Os09g0424600 – Nucleotidase-like protein in Oryza sativa

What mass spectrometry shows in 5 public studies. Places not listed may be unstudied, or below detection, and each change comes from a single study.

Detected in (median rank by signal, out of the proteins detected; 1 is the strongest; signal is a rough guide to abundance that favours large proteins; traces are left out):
• leaf  #3600 of 7500 (3 studies, 2800 to 4000)
• seedling  #2700 of 4200 (1 study)
• shoot (Oryza sativa with Rhizoctonia solani)  #2800 of 4300 (1 study)
• shoot  #2900 of 4300 (1 study)
• seed  #3400 of 6000 (1 study)

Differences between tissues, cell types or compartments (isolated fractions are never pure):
• Oryza sativa | seed vs leaf | 1.5× lower (n=3)